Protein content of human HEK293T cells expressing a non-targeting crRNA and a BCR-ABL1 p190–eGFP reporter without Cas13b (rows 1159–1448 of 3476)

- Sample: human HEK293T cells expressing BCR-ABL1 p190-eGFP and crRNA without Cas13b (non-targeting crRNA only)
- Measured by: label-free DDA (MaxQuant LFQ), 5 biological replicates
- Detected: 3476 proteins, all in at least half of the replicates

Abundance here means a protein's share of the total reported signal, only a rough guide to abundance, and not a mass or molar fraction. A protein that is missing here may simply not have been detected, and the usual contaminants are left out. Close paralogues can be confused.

IDH2 (Isocitrate dehydrogenase [NADP], mitochondrial) [P48735]: 110 ppm; WDR3 (WD repeat-containing protein 3) [Q9UNX4]: 110 ppm; POLR1C (DNA-directed RNA polymerases I and III subunit RPAC1) [O15160]: 110 ppm; RFC5 (Replication factor C subunit 5) [P40937]: 110 ppm; APMAP (Adipocyte plasma membrane-associated protein) [Q9HDC9]: 110 ppm; GPS1 (COP9 signalosome complex subunit 1) [Q13098]: 110 ppm; HADHB (Trifunctional enzyme subunit beta, mitochondrial) [P55084]: 110 ppm; SMC3 (Structural maintenance of chromosomes protein 3) [Q9UQE7]: 110 ppm; DNMT1 (DNA (cytosine-5)-methyltransferase 1) [P26358]: 110 ppm; PES1 (Pescadillo homolog) [O00541]: 110 ppm; TRMT10C (tRNA methyltransferase 10 homolog C) [Q7L0Y3]: 110 ppm; GNPDA1 (Glucosamine-6-phosphate deaminase 1) [P46926]: 110 ppm; KCTD3 (BTB/POZ domain-containing protein KCTD3) [Q9Y597]: 110 ppm; PPIL1 (Peptidyl-prolyl cis-trans isomerase-like 1) [Q9Y3C6]: 110 ppm; PSME2 (Proteasome activator complex subunit 2) [Q9UL46]: 110 ppm; SUGT1 (Protein SGT1 homolog) [Q9Y2Z0]: 110 ppm; TOMM70 (Mitochondrial import receptor subunit TOM70) [O94826]: 110 ppm; PGRMC1 (Membrane-associated progesterone receptor component 1) [O00264]: 110 ppm; M0QYT0 (RRM domain-containing protein): 110 ppm; ATP6V1B2 (V-type proton ATPase subunit B, brain isoform) [P21281]: 110 ppm; PCBD1 (Pterin-4-alpha-carbinolamine dehydratase) [P61457]: 110 ppm.
CPOX (Oxygen-dependent coproporphyrinogen-III oxidase, mitochondrial) [P36551]: 110 ppm; RDX (Radixin) [P35241]: 110 ppm; COX6B1 (Cytochrome c oxidase subunit 6B1) [P14854]: 110 ppm; WDR18 (WD repeat-containing protein 18) [Q9BV38]: 110 ppm; ERO1A (ERO1-like protein alpha) [Q96HE7]: 110 ppm; USP14 (Ubiquitin carboxyl-terminal hydrolase 14) [P54578]: 110 ppm; ARL6IP5 (PRA1 family protein 3) [O75915]: 110 ppm; DDX19A (ATP-dependent RNA helicase DDX19A) [Q9NUU7]: 110 ppm; ABHD10 (Palmitoyl-protein thioesterase ABHD10, mitochondrial) [Q9NUJ1]: 110 ppm; UNC45A (Protein unc-45 homolog A) [Q9H3U1]: 110 ppm; HSPA4L (Heat shock 70 kDa protein 4L) [O95757]: 110 ppm; ADAR (Double-stranded RNA-specific adenosine deaminase) [P55265]: 110 ppm; BAG6 (Large proline-rich protein BAG6) [P46379]: 110 ppm; MOGS (Mannosyl-oligosaccharide glucosidase) [Q13724]: 110 ppm; ZNF326 (DBIRD complex subunit ZNF326) [Q5BKZ1]: 110 ppm; BOP1 (Ribosome biogenesis protein BOP1) [Q14137]: 100 ppm; CNP (2',3'-cyclic-nucleotide 3'-phosphodiesterase) [P09543]: 100 ppm; ENY2 (Transcription and mRNA export factor ENY2) [Q9NPA8]: 100 ppm; IDH3G (Isocitrate dehydrogenase [NAD] subunit gamma, mitochondrial) [P51553]: 100 ppm; DNM2 (Dynamin-2) [P50570]: 100 ppm; MESD (LRP chaperone MESD) [Q14696]: 100 ppm.
KPNA4 (Importin subunit alpha-3) [O00629]: 100 ppm; STUB1 (E3 ubiquitin-protein ligase CHIP) [Q9UNE7]: 100 ppm; COPS2 (COP9 signalosome complex subunit 2) [P61201]: 100 ppm; POLA2 (DNA polymerase alpha subunit B) [Q14181]: 100 ppm; PCNP (PEST proteolytic signal-containing nuclear protein) [Q8WW12]: 100 ppm; HP1BP3 (Heterochromatin protein 1-binding protein 3) [Q5SSJ5]: 100 ppm; HEATR1 (HEAT repeat-containing protein 1) [Q9H583]: 100 ppm; SEC63 (Translocation protein SEC63 homolog) [Q9UGP8]: 100 ppm; COA7 (Cytochrome c oxidase assembly factor 7) [Q96BR5]: 100 ppm; TUFT1 (Tuftelin) [Q9NNX1]: 100 ppm; UBA3 (NEDD8-activating enzyme E1 catalytic subunit) [Q8TBC4]: 100 ppm; PPP1R8 (Nuclear inhibitor of protein phosphatase 1) [Q12972]: 100 ppm; NCBP1 (Nuclear cap-binding protein subunit 1) [Q09161]: 100 ppm; MIPEP (Mitochondrial intermediate peptidase) [Q99797]: 100 ppm; ZC3H15 (Zinc finger CCCH domain-containing protein 15) [Q8WU90]: 100 ppm; MRPL4 (Large ribosomal subunit protein uL4m) [Q9BYD3]: 100 ppm; DENR (Density-regulated protein) [O43583]: 100 ppm; SRRT (Serrate RNA effector molecule homolog) [Q9BXP5]: 100 ppm; NTPCR (Cancer-related nucleoside-triphosphatase) [Q9BSD7]: 100 ppm; ADD1 (Alpha-adducin) [P35611]: 100 ppm; UBE2T (Ubiquitin-conjugating enzyme E2 T) [Q9NPD8]: 100 ppm.
PREP (Prolyl endopeptidase) [P48147]: 100 ppm; WDR82 (WD repeat-containing protein 82) [Q6UXN9]: 100 ppm; NCLN (BOS complex subunit NCLN) [Q969V3]: 100 ppm; RFC3 (Replication factor C subunit 3) [P40938]: 100 ppm; SKIC8 (Superkiller complex protein 8) [Q9GZS3]: 100 ppm; ELMOD2 (ELMO domain-containing protein 2) [Q8IZ81]: 100 ppm; TXNRD1 (Thioredoxin reductase 1, cytoplasmic) [Q16881]: 100 ppm; MAP2K2 (Dual specificity mitogen-activated protein kinase kinase 2) [P36507]: 100 ppm; CPNE1 (Copine-1) [Q99829]: 100 ppm; SIN3A (Paired amphipathic helix protein Sin3a) [Q96ST3]: 100 ppm; ARPC3 (Actin-related protein 2/3 complex subunit 3) [O15145]: 100 ppm; UBQLN1 (Ubiquilin-1) [Q9UMX0]: 100 ppm; MMGT1 (ER membrane protein complex subunit 5) [Q8N4V1]: 100 ppm; TSNAX (Translin-associated protein X) [Q99598]: 100 ppm; TOP2A (DNA topoisomerase 2-alpha) [P11388]: 100 ppm; IDH3B (Isocitrate dehydrogenase [NAD] subunit beta, mitochondrial) [O43837]: 100 ppm; PDCD6 (Programmed cell death protein 6) [O75340]: 100 ppm; HNRNPH2 (Heterogeneous nuclear ribonucleoprotein H2) [P55795]: 100 ppm; ADK (Adenosine kinase) [P55263]: 100 ppm; GRWD1 (Glutamate-rich WD repeat-containing protein 1) [Q9BQ67]: 100 ppm; TSFM (Elongation factor Ts, mitochondrial) [P43897]: 100 ppm.
PLRG1 (Pleiotropic regulator 1) [O43660]: 100 ppm; CDH2 (Cadherin-2) [P19022]: 100 ppm; NUP155 (Nuclear pore complex protein Nup155) [O75694]: 99 ppm; FAM98B (Protein FAM98B) [Q52LJ0]: 99 ppm; LIG3 (DNA ligase 3) [P49916]: 99 ppm; SORD (Sorbitol dehydrogenase) [Q00796]: 99 ppm; RPS6KA3 (Ribosomal protein S6 kinase alpha-3) [P51812]: 99 ppm; CHMP4B (Charged multivesicular body protein 4b) [Q9H444]: 99 ppm; ENAH (Protein enabled homolog) [Q8N8S7]: 99 ppm; RPS27L (Ribosomal protein eS27-like) [Q71UM5]: 99 ppm; NUP93 (Nuclear pore complex protein Nup93) [Q8N1F7]: 99 ppm; COPG2 (Coatomer subunit gamma-2) [Q9UBF2]: 99 ppm; KIF2C (Kinesin-like protein KIF2C) [Q99661]: 99 ppm; DPYSL2 (Dihydropyrimidinase-related protein 2) [Q16555]: 99 ppm; SCO1 (Protein SCO1 homolog, mitochondrial) [O75880]: 99 ppm; GSTCD (Glutathione S-transferase C-terminal domain-containing protein) [Q8NEC7]: 98 ppm, seen in 4 of 5; SNX3 (Sorting nexin-3) [O60493]: 98 ppm; PKN2 (Serine/threonine-protein kinase N2) [Q16513]: 98 ppm; CTNND1 (Catenin delta-1) [O60716]: 98 ppm; EXOSC9 (Exosome complex component RRP45) [Q06265]: 98 ppm; RTN4 (Reticulon-4) [Q9NQC3]: 98 ppm.
VPS35 (Vacuolar protein sorting-associated protein 35) [Q96QK1]: 98 ppm; ANKRD17 (Ankyrin repeat domain-containing protein 17) [O75179]: 98 ppm; PTCD3 (Small ribosomal subunit protein mS39) [Q96EY7]: 98 ppm; DDX60 (Probable ATP-dependent RNA helicase DDX60) [Q8IY21]: 97 ppm; TPM4 (Tropomyosin alpha-4 chain) [P67936]: 97 ppm; TARBP2 (RISC-loading complex subunit TARBP2) [Q15633]: 97 ppm; VKORC1 (Vitamin K epoxide reductase complex subunit 1) [Q9BQB6]: 97 ppm; DDX27 (Probable ATP-dependent RNA helicase DDX27) [Q96GQ7]: 97 ppm; PSME1 (Proteasome activator complex subunit 1) [Q06323]: 97 ppm; BPTF (Nucleosome-remodeling factor subunit BPTF) [Q12830]: 97 ppm; EPPK1 (Epiplakin) [P58107]: 97 ppm; ARMT1 (Damage-control phosphatase ARMT1) [Q9H993]: 97 ppm; UCHL5 (Ubiquitin carboxyl-terminal hydrolase isozyme L5) [Q9Y5K5]: 97 ppm; TMED2 (Transmembrane emp24 domain-containing protein 2) [Q15363]: 97 ppm; LANCL1 (Glutathione S-transferase LANCL1) [O43813]: 97 ppm; AGPS (Alkyldihydroxyacetonephosphate synthase, peroxisomal) [O00116]: 97 ppm; SERPINB6 (Serpin B6) [P35237]: 97 ppm; SPTBN1 (Spectrin beta chain, non-erythrocytic 1) [Q01082]: 97 ppm; TIAL1 (Nucleolysin TIAR) [Q01085]: 97 ppm; TMED5 (Transmembrane emp24 domain-containing protein 5) [Q9Y3A6]: 97 ppm; SCD (Stearoyl-CoA desaturase) [O00767]: 97 ppm.
DHX30 (ATP-dependent RNA helicase DHX30) [Q7L2E3]: 96 ppm; CAPZA2 (F-actin-capping protein subunit alpha-2) [P47755]: 96 ppm; HDGFL2 (Hepatoma-derived growth factor-related protein 2) [Q7Z4V5]: 96 ppm; RBM12B (RNA-binding protein 12B) [Q8IXT5]: 96 ppm; KIFBP (KIF-binding protein) [Q96EK5]: 96 ppm; SEC23A (Protein transport protein Sec23A) [Q15436]: 96 ppm; ISOC1 (Isochorismatase domain-containing protein 1) [Q96CN7]: 96 ppm; SF3B4 (Splicing factor 3B subunit 4) [Q15427]: 96 ppm; HBS1L (HBS1-like protein) [Q9Y450]: 96 ppm; SYMPK (Symplekin) [Q92797]: 96 ppm; PRKACA (cAMP-dependent protein kinase catalytic subunit alpha) [P17612]: 96 ppm; VPS4A (Vacuolar protein sorting-associated protein 4A) [Q9UN37]: 96 ppm; RALA (Ras-related protein Ral-A) [P11233]: 96 ppm; UGGT1 (UDP-glucose:glycoprotein glucosyltransferase 1) [Q9NYU2]: 95 ppm; EXOSC6 (Exosome complex component MTR3) [Q5RKV6]: 95 ppm; SRP68 (Signal recognition particle subunit SRP68) [Q9UHB9]: 95 ppm; POFUT1 (GDP-fucose protein O-fucosyltransferase 1) [Q9H488]: 95 ppm; ILKAP (Integrin-linked kinase-associated serine/threonine phosphatase 2C) [Q9H0C8]: 95 ppm; CHCHD3 (MICOS complex subunit MIC19) [Q9NX63]: 95 ppm; KPNA6 (Importin subunit alpha-7) [O60684]: 95 ppm; RNF2 (E3 ubiquitin-protein ligase RING2) [Q99496]: 95 ppm.
TNPO3 (Transportin-3) [Q9Y5L0]: 95 ppm; COPS4 (COP9 signalosome complex subunit 4) [Q9BT78]: 95 ppm; NOB1 (RNA-binding protein NOB1) [Q9ULX3]: 95 ppm; NUP160 (Nuclear pore complex protein Nup160) [Q12769]: 95 ppm; GFM1 (Elongation factor G, mitochondrial) [Q96RP9]: 95 ppm; PPIL4 (Peptidyl-prolyl cis-trans isomerase-like 4) [Q8WUA2]: 94 ppm; VAPB (Vesicle-associated membrane protein-associated protein B/C) [O95292]: 94 ppm; CD81 (CD81 antigen) [P60033]: 94 ppm; PDCD11 (Protein RRP5 homolog) [Q14690]: 94 ppm; DDX46 (Probable ATP-dependent RNA helicase DDX46) [Q7L014]: 94 ppm; NOL9 (Polynucleotide 5'-hydroxyl-kinase NOL9) [Q5SY16]: 94 ppm; MOB1B/MOB1A (MOB kinase activator 1B) [Q7L9L4]: 94 ppm; PITPNA (Phosphatidylinositol transfer protein alpha isoform) [Q00169]: 94 ppm; DNAJC7 (DnaJ homolog subfamily C member 7) [Q99615]: 94 ppm; GEMIN5 (Gem-associated protein 5) [Q8TEQ6]: 94 ppm; CA8 (Carbonic anhydrase-related protein) [P35219]: 94 ppm; SCFD1 (Sec1 family domain-containing protein 1) [Q8WVM8]: 93 ppm; NXF1 (Nuclear RNA export factor 1) [Q9UBU9]: 93 ppm; EPB41L3 (Band 4.1-like protein 3) [Q9Y2J2]: 93 ppm; IDI1 (Isopentenyl-diphosphate Delta-isomerase 1) [Q13907]: 93 ppm; MAGED2 (Melanoma-associated antigen D2) [Q9UNF1]: 93 ppm.
SEC13 (Protein SEC13 homolog) [P55735]: 93 ppm; CFDP1 (Craniofacial development protein 1) [Q9UEE9]: 93 ppm; CHTOP (Chromatin target of PRMT1 protein) [Q9Y3Y2]: 93 ppm; DNAJB1 (DnaJ homolog subfamily B member 1) [P25685]: 93 ppm; GTF3C5 (General transcription factor 3C polypeptide 5) [Q9Y5Q8]: 93 ppm; CERS2 (Ceramide synthase 2) [Q96G23]: 93 ppm; GTPBP1 (GTP-binding protein 1) [O00178]: 93 ppm; AP2A2 (AP-2 complex subunit alpha-2) [O94973]: 93 ppm; SUPT5H (Transcription elongation factor SPT5) [O00267]: 93 ppm; YKT6 (Synaptobrevin homolog YKT6) [O15498]: 93 ppm; UBTF (Nucleolar transcription factor 1) [P17480]: 92 ppm; AGL (Glycogen debranching enzyme) [P35573]: 92 ppm; FAM98A (Protein FAM98A) [Q8NCA5]: 92 ppm; PAFAH1B3 (Platelet-activating factor acetylhydrolase IB subunit alpha1) [Q15102]: 92 ppm; FTSJ3 (pre-rRNA 2'-O-ribose RNA methyltransferase FTSJ3) [Q8IY81]: 92 ppm; MTX1 (Metaxin-1) [Q13505]: 92 ppm; PAFAH1B1 (Platelet-activating factor acetylhydrolase IB subunit beta) [P43034]: 92 ppm; NCAPH (Condensin complex subunit 2) [Q15003]: 92 ppm; PMVK (Phosphomevalonate kinase) [Q15126]: 92 ppm; NSFL1C (NSFL1 cofactor p47) [Q9UNZ2]: 92 ppm; BMS1 (Ribosome biogenesis protein BMS1 homolog) [Q14692]: 92 ppm.
SAMM50 (Sorting and assembly machinery component 50 homolog) [Q9Y512]: 92 ppm; RBM25 (RNA-binding protein 25) [P49756]: 91 ppm; LUC7L3 (Luc7-like protein 3) [O95232]: 91 ppm; DSP (Desmoplakin) [P15924]: 91 ppm; CLINT1 (Clathrin interactor 1) [Q14677]: 91 ppm; SLC25A4 (ADP/ATP translocase 1) [P12235]: 91 ppm; UTP14A (U3 small nucleolar RNA-associated protein 14 homolog A) [Q9BVJ6]: 91 ppm; CARM1 (Histone-arginine methyltransferase CARM1) [Q86X55]: 91 ppm; SRPRB (Signal recognition particle receptor subunit beta) [Q9Y5M8]: 91 ppm; DLST (Dihydrolipoyllysine-residue succinyltransferase component of 2-oxoglutarate dehydrogenase complex, mitochondrial) [P36957]: 91 ppm; CSTF1 (Cleavage stimulation factor subunit 1) [Q05048]: 91 ppm; ERLIN2 (Erlin-2) [O94905]: 91 ppm; AP3B1 (AP-3 complex subunit beta-1) [O00203]: 91 ppm; BRD2 (Bromodomain-containing protein 2) [P25440]: 91 ppm; TCOF1 (Treacle protein) [Q13428]: 91 ppm; KPNA3 (Importin subunit alpha-4) [O00505]: 91 ppm; ADRM1 (Proteasomal ubiquitin receptor ADRM1) [Q16186]: 91 ppm; DAP3 (Small ribosomal subunit protein mS29) [P51398]: 90 ppm; ELOB (Elongin-B) [Q15370]: 90 ppm; ZNG1B/ZNG1A/ZNG1C/… (Zinc-regulated GTPase metalloprotein activator 1B) [Q8IUF1]: 90 ppm; HEBP1 (Heme-binding protein 1) [Q9NRV9]: 90 ppm.
DNAJC9 (DnaJ homolog subfamily C member 9) [Q8WXX5]: 90 ppm; MRPS17 (Small ribosomal subunit protein uS17m) [Q9Y2R5]: 90 ppm; UAP1 (UDP-N-acetylhexosamine pyrophosphorylase) [Q16222]: 90 ppm; SNX2 (Sorting nexin-2) [O60749]: 90 ppm; CTSD (Cathepsin D) [P07339]: 90 ppm; SLC7A1 (High affinity cationic amino acid transporter 1) [P30825]: 90 ppm; TARS2 (Threonine--tRNA ligase, mitochondrial) [Q9BW92]: 90 ppm; TMA16 (Translation machinery-associated protein 16) [Q96EY4]: 89 ppm; MTREX (Exosome RNA helicase MTR4) [P42285]: 89 ppm; NMT1 (Glycylpeptide N-tetradecanoyltransferase 1) [P30419]: 89 ppm; IPO11 (Importin-11) [Q9UI26]: 89 ppm; GNAI3 (Guanine nucleotide-binding protein G(i) subunit alpha-3) [P08754]: 89 ppm; APEH (Acylamino-acid-releasing enzyme) [P13798]: 88 ppm; P4HA1 (Prolyl 4-hydroxylase subunit alpha-1) [P13674]: 88 ppm; TST (Thiosulfate sulfurtransferase) [Q16762]: 88 ppm; TCERG1 (Transcription elongation regulator 1) [O14776]: 88 ppm; CZIB (CXXC motif containing zinc binding protein) [Q9NWV4]: 88 ppm; HLA-A (HLA class I histocompatibility antigen, A alpha chain) [P04439]: 88 ppm; IDE (Insulin-degrading enzyme) [P14735]: 88 ppm; PNO1 (RNA-binding protein PNO1) [Q9NRX1]: 88 ppm; B4GAT1 (Beta-1,4-glucuronyltransferase 1) [O43505]: 88 ppm.
THUMPD1 (THUMP domain-containing protein 1) [Q9NXG2]: 88 ppm; EXOSC4 (Exosome complex component RRP41) [Q9NPD3]: 87 ppm; PGM3 (Phosphoacetylglucosamine mutase) [O95394]: 87 ppm; NUP37 (Nucleoporin Nup37) [Q8NFH4]: 87 ppm; RBM12 (RNA-binding protein 12) [Q9NTZ6]: 87 ppm; U2SURP (U2 snRNP-associated SURP motif-containing protein) [O15042]: 87 ppm; EIF4A2 (Eukaryotic initiation factor 4A-II) [Q14240]: 87 ppm; TUBG1/TUBG2 (Tubulin gamma-1 chain) [P23258]: 87 ppm; ACACA (Acetyl-CoA carboxylase 1) [Q13085]: 87 ppm; HMGCS1 (Hydroxymethylglutaryl-CoA synthase, cytoplasmic) [Q01581]: 87 ppm; SNX6 (Sorting nexin-6) [Q9UNH7]: 87 ppm; SLC7A5 (Large neutral amino acids transporter small subunit 1) [Q01650]: 87 ppm; POLR2H (DNA-directed RNA polymerases I, II, and III subunit RPABC3) [P52434]: 87 ppm; EFHD2 (EF-hand domain-containing protein D2) [Q96C19]: 86 ppm; COPS5 (COP9 signalosome complex subunit 5) [Q92905]: 86 ppm; SEC31A (Protein transport protein Sec31A) [O94979]: 86 ppm; PRKRA (Interferon-inducible double-stranded RNA-dependent protein kinase activator A) [O75569]: 86 ppm; NOC4L (Nucleolar complex protein 4 homolog) [Q9BVI4]: 86 ppm; STT3B (Dolichyl-diphosphooligosaccharide--protein glycosyltransferase subunit STT3B) [Q8TCJ2]: 86 ppm; THOP1 (Thimet oligopeptidase) [P52888]: 86 ppm; MAT2B (Methionine adenosyltransferase 2 subunit beta) [Q9NZL9]: 86 ppm.
PGM2 (Phosphopentomutase) [Q96G03]: 86 ppm; NCAPD2 (Condensin complex subunit 1) [Q15021]: 86 ppm; MSH6 (DNA mismatch repair protein Msh6) [P52701]: 86 ppm; NOL6 (Nucleolar protein 6) [Q9H6R4]: 86 ppm; NUMA1 (Nuclear mitotic apparatus protein 1) [Q14980]: 86 ppm; NSF (Vesicle-fusing ATPase) [P46459]: 86 ppm; TXLNA (Alpha-taxilin) [P40222]: 86 ppm; LETM1 (Mitochondrial proton/calcium exchanger protein) [O95202]: 85 ppm; HM13 (Signal peptide peptidase) [Q8TCT9]: 85 ppm; TIMM13 (Mitochondrial import inner membrane translocase subunit Tim13) [Q9Y5L4]: 85 ppm; CYRIB (CYFIP-related Rac1 interactor B) [Q9NUQ9]: 85 ppm; PGRMC2 (Membrane-associated progesterone receptor component 2) [O15173]: 85 ppm; DARS2 (Aspartate--tRNA ligase, mitochondrial) [Q6PI48]: 85 ppm; NUP210 (Nuclear pore membrane glycoprotein 210) [Q8TEM1]: 85 ppm; JUP (Junction plakoglobin) [P14923]: 85 ppm; ALDH1A2 (Retinal dehydrogenase 2) [O94788]: 85 ppm; CTNNBL1 (Beta-catenin-like protein 1) [Q8WYA6]: 85 ppm; HIBADH (3-hydroxyisobutyrate dehydrogenase, mitochondrial) [P31937]: 85 ppm; PATL1 (Protein PAT1 homolog 1) [Q86TB9]: 85 ppm; MAP2K1 (Dual specificity mitogen-activated protein kinase kinase 1) [Q02750]: 84 ppm; SLC25A13 (Electrogenic aspartate/glutamate antiporter SLC25A13, mitochondrial) [Q9UJS0]: 84 ppm.
TCEA1 (Transcription elongation factor A protein 1) [P23193]: 84 ppm; LSM14A (Protein LSM14 homolog A) [Q8ND56]: 84 ppm; GYS1 (Glycogen [starch] synthase, muscle) [P13807]: 84 ppm; BZW2 (eIF5-mimic protein 1) [Q9Y6E2]: 84 ppm; GFPT1 (Glutamine--fructose-6-phosphate aminotransferase [isomerizing] 1) [Q06210]: 84 ppm; CNPY2 (Protein canopy homolog 2) [Q9Y2B0]: 84 ppm; DMD (Dystrophin) [P11532]: 84 ppm; USP7 (Ubiquitin carboxyl-terminal hydrolase 7) [Q93009]: 84 ppm; TUBB4A (Tubulin beta-4A chain) [P04350]: 84 ppm; NT5DC2 (5'-nucleotidase domain-containing protein 2) [Q9H857]: 84 ppm; LAS1L (Ribosomal biogenesis protein LAS1L) [Q9Y4W2]: 84 ppm; HIGD1A (HIG1 domain family member 1A, mitochondrial) [Q9Y241]: 84 ppm; ADI1 (Acireductone dioxygenase) [Q9BV57]: 84 ppm; TUBGCP3 (Gamma-tubulin complex component 3) [Q96CW5]: 84 ppm, seen in 4 of 5; MRPL39 (Large ribosomal subunit protein mL39) [Q9NYK5]: 83 ppm; EPB41 (Protein 4.1) [P11171]: 83 ppm; PM20D2 (Xaa-Arg dipeptidase) [Q8IYS1]: 83 ppm.